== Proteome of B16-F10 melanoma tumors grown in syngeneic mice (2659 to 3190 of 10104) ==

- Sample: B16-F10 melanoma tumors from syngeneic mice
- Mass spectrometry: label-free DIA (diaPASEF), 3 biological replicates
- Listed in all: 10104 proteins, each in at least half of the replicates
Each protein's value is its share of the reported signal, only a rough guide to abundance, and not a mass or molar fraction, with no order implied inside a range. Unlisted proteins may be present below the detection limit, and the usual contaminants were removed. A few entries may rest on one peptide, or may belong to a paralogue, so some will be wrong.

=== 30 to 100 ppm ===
- Aarsd1
- Abcb10
- Abcb1b
- Abracl
- Acad10
- Acox3
- Acp6
- Acsf3
- Acsl6
- Acta1
- Actn3
- Actr1b
- Adck1
- Add3
- Adhfe1
- Adss2
- Afdn
- Aip
- Akt1
- Aldoc
- Alg6
- Amdhd2
- Ampd2
- Ank3
- Ankrd46
- Ap1s1
- Ap3s1
- Aph1a
- Arhgap17
- Arhgef12
- Arhgef7
- Arl2
- Arln
- Arsg
- Asl
- Atad2
- Atg3
- Atg7
- Atp11c
- Atraid
- B2m
- Bag5
- Birc6
- Bnip3
- Brk1
- Brox
- Btf3l4
- C1galt1
- Camk2g
- Camlg
- Capns1
- Card19
- Carm1
- Casp3
- Casp8
- Cbr2
- Cdc16
- Cdc23
- Cdc73
- Cdk11b
- Cdk5
- Cdkn2c
- Cds2
- Celf1
- Cenpa
- Cep131
- Ces1c
- Cfap20
- Chaf1b
- Cherp
- Chmp2b
- Chmp3
- Chsy3
- Ciapin1
- Cib1
- Ckap5
- Ckm
- Clcc1
- Clcn7
- Cln5
- Cluh
- Cmc2
- Cmtr1
- Cnot10
- Cnpy4
- Coa7
- Col18a1
- Cops6
- Cops7a
- Coq8a
- Coro1a
- Cox14
- Cox7a2l
- Cp
- Cpne2
- Cpxm2
- Creb1
- Creg1
- Csad
- Csnk1a1
- Csnk2a2
- Cstb
- Ctnnbl1
- Cul3
- Cux1
- Cyp2j6
- Cyp39a1
- Daam1
- Dcaf13
- Dctn1
- Ddx41
- Decr2
- Denr
- Derl3
- Dgat1
- Dgke
- Dguok
- Dhrs13
- Dhrs7
- Dhx36
- Dimt1
- Dis3l2
- Dnajc1
- Dnajc5
- Dpp3
- Dpy19l1
- Dst
- Edem3
- Eed
- Efhd2
- Efl1
- Efr3a
- Ei24
- Elmo2
- Elmod2
- Enpp4
- Epha7
- Eps15l1
- Ergic2
- Erlec1
- Esf1
- Exoc4
- Exog
- Exosc1
- Exosc10
- Exosc4
- Exosc7
- Ext2
- F3
- Fam174b
- Fam210a
- Fbln2
- Fermt3
- Fnbp4
- Fndc3a
- Frg1
- Fut8
- Galk2
- Galm
- Gapdhs
- Gbe1
- Gclm
- Gfap
- Gfpt2
- Gfus
- Ggt1
- Git1
- Gle1
- Gmppb
- Gnl3
- Gnptg
- Golph3
- Gopc
- Gorasp1
- Gosr1
- Gosr2
- Gpc1
- Gpd1l
- Gpld1
- Grb2
- Grcc10
- Gsr
- Gsta3
- Gstm3
- Gtf3c1
- Gtpbp1
- Guf1
- H2-K1
- Hddc2
- Hgh1
- Hibch
- Hip1
- Hmcn1
- Hmox1
- Hpcal1
- Hpse
- Hras
- Hsd17b8
- Htatsf1
- Iah1
- Ift74
- Igbp1
- Ighg2a
- Il1rap
- Ilk
- Insr
- Ints1
- Ints11
- IntS13
- Ints14
- Iqsec1
- Isg15
- Isy1
- Itga9
- Itih4
- Itpa
- Itpr1
- Jak1
- Kdm1a
- Kdsr
- Kiaa0319l
- Kif11
- Kif3b
- Kirrel1
- Klc1
- Kpna4
- Krt8
- Lars2
- Lgals8
- Lig1
- Lpp
- Lrch3
- Lrrc40
- Lsm5
- Lsm7
- Maip1
- Malsu1
- Man2a2
- Map1lc3b
- Map2k1
- Map2k4
- Marchf11
- Marcksl1
- Mbnl2
- Mboat7
- Mcat
- Metap1
- Mettl1
- Mettl9
- Mfn2
- Mgat4a
- Mgst3
- Mlf2
- Mmgt1
- Mms19
- Mon2
- Mprip
- Mpv17
- Mpzl1
- Mrpl1
- Mrpl16
- Mrpl27
- Mrpl30
- Mrpl48
- Mrpl55
- Mrps26
- Mrps30
- mt-Nd2
- Mtarc1
- Mtfp1
- Mtfr1l
- Mtmr2
- Mtmr3
- Mtor
- Mtx2
- Mxra7
- Naalad2
- Nae1
- Ncapd2
- Ncaph
- Ncbp2
- Ncbp3
- Ndst1
- Ndufa1
- Nectin2
- Nek9
- Niban1
- Nipal3
- Nit2
- Nme4
- Noc4l
- Nol10
- Nop10
- Nop16
- Npm3
- Nsun5
- Nubp1
- Nudcd1
- Odr4
- Ogfod3
- Ormdl1
- Osbpl8
- Ostm1
- P2rx7
- P3h2
- Pacc1
- Paf1
- Pafah1b3
- Pak2
- Parn
- Pbrm1
- Pcolce
- Pcyt1a
- Pcyt2
- Pdap1
- Pdcl3
- Pdlim7
- Pdxk
- Pex1
- Pex5
- Pfas
- Pgap1
- Pgs1
- Pianp
- Pikfyve
- Pin1
- Pip4p1
- Pisd
- Pitpna
- Plcg1
- Plin2
- Plpbp
- Plpp3
- Plvap
- Pml
- Pofut1
- Poglut1
- Poldip3
- Polr1a
- Polr2d
- Polr2i
- Pomgnt1
- Ppat
- Ppie
- Ppih
- Ppox
- Ppp1r7
- Ppp1r9b
- Ppp2r5e
- Ppp3ca
- Ppp4c
- Ppp6c
- Prelp
- Prkacb
- Prkca
- Prkra
- Prpf31
- Prpf38b
- Prrc2a
- Psip1
- Psme2
- Psph
- Ptp4a2
- Ptpn23
- Ptpra
- Pum1
- Pus1
- Pwp1
- Pycr3
- Q6PIU9 (Uncharacterized protein FLJ45252 homolog)
- Q8C3W1 (Uncharacterized protein C1orf198 homolog)
- Q91V76 (Ester hydrolase C11orf54 homolog)
- Qpctl
- Qrsl1
- Rab17
- Rab35
- Rab3gap1
- Rab4b
- Rab8a
- Rab9a
- Rad50
- Ranbp9
- Rbm12
- Rbm26
- Rbm4
- Rbms1
- Rbpms
- Renbp
- Reps1
- Retsat
- Rfc3
- Rhbdd1
- Ring1
- Riox2
- Rmdn1
- Rnf213
- Rnmt
- Rnpep
- Rock2
- Rpa2
- Rpa3
- Rpf1
- Rpl32-ps
- Rps6kb2
- Rragc
- Rras
- Rras2
- Rufy1
- Rusf1
- S100a9
- S100b
- Sart3
- Scly
- Sdf2
- Selenon
- Sephs1
- Septin8
- Serinc3
- Serpina1e
- Serpinb6
- Skic8
- Slc12a4
- Slc24a5
- Slc30a5
- Slc31a1
- Slc35b1
- Slc35e1
- Slc38a10
- Slc39a7
- Slc43a1
- Slc44a1
- Slc44a2
- Slc7a1
- Slk
- Sltm
- Smad1
- Smarce1
- Smcr8
- Snap29
- Snapin
- Snca
- Snx27
- Spg7
- Spryd7
- Srbd1
- Srp14
- Srpk2
- Ssu72
- Stambp
- Stau1
- Stk24
- Strn3
- Strn4
- Stx4
- Stx6
- Stxbp2
- Sumf2
- Supv3l1
- Surf1
- Surf6
- Syf2
- Taco1
- Tap2
- Tars3
- Tbc1d15
- Tbc1d17
- Tex10
- Tfap2a
- Tfb1m
- Tfip11
- Thoc7
- Thop1
- Thrb
- Thumpd1
- Timm10b
- Tln2
- Tmbim6
- Tmem126b
- Tmem131
- Tmem259
- Tmem87b
- Tor1aip2
- Tor1b
- Trappc3
- Trip13
- Trmt10c
- Trmt2a
- Trmu
- Tsg101
- Tspan10
- Tspan31
- Ttc1
- Tubg1
- Txnrd2
- Tyw1
- Ubac1
- Ubac2
- Ube2e3
- Ube3a
- Ube3c
- Ubl3
- Ufc1
- Ufm1
- Uhrf1
- Unc45a
- Usp47
- Utp3
- Vav1
- Vhl
- Vps11
- Vps16
- Vps26b
- Vps28
- Vps36
- Vps39
- Vps45
- Vti1a
- Wasf2
- Wdr11
- Wdr18
- Wdr48
- Wdr5
- Wfs1
- Wrnip1
- Xpo7
- Yars2
- Yif1b
- Ykt6
- Ylpm1
- Ythdc1
- Zdhhc6
- Zfpl1